Rpn13 (Proteasomal ubiquitin receptor ADRM1 homolog) in Drosophila melanogaster

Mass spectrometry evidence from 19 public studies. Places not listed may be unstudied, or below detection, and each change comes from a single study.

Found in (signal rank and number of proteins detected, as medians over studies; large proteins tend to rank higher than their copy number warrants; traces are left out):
* testis	#240 of 5700 (1 study)
* preblastoderm embryo extract	#470 of 2500 (1 study)
* midgut	#490 of 1900 (2 studies, 410 to 570)
* larva	#840 of 5100 (2 studies, 700 to 970)
* S2R+ cells	#810 of 4200 (1 study)
* prepupa	#1100 of 6900 (1 study)
* embryo	#520 of 1600 (1 study)
* whole body	#920 of 4900 (2 studies, 490 to 1400)
* S2 cells (Drosophila melanogaster with Cricket paralysis virus)	#490 of 1400 (1 study)
* S2 cells	#500 of 1400 (1 study)
* head	#1000 of 4600 (4 studies, 610 to 1400)
* trachea	#460 of 700 (1 study)
* flight muscle	#960 of 2200 (1 study)

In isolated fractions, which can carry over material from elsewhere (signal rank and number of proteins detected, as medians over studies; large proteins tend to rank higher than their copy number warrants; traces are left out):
* ovarian somatic cells, chromatin	#90 of 690 (1 study)
* L2-4 cells, cytoplasm	#480 of 3300 (1 study)
* L2-4 cells, membranes	#770 of 3900 (1 study)
* L2-4 cells, soluble nuclear extract	#980 of 3800 (1 study)
* L2-4 cells, chromatin	#970 of 3400 (1 study)

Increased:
* indirect flight muscles of adult Drosophila melanogaster | salm knockdown vs wild type | 2.2× (n=2)

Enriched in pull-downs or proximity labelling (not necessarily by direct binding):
* NeutrAvidin pull-downs of biotinylated proteins from fat body of Drosophila melanogaster larvae 6 h after wing imaginal disc ablation | Golgi Mgat2-TurboID vs lacZ without TurboID | 4.6× (n=3)
* NeutrAvidin pull-downs of biotinylated proteins from fat body of Drosophila melanogaster larvae 6 h after wing imaginal disc ablation | cytosolic V5-TurboID vs lacZ without TurboID | 33× (n=3)
* NeutrAvidin pull-downs of biotinylated proteins from fat body of Drosophila melanogaster larvae 0 h after wing imaginal disc ablation | cytosolic V5-TurboID vs lacZ without TurboID | 5× (n=3)
* NeutrAvidin pull-downs of biotinylated proteins from fat body of non-ablated Drosophila melanogaster larvae, sampled at the 0 h time point | cytosolic V5-TurboID vs lacZ without TurboID | quantified only in cytosolic V5-TurboID (n=3)

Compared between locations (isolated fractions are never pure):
* Drosophila melanogaster | jump muscle vs flight muscle | 1.5× higher (n=2)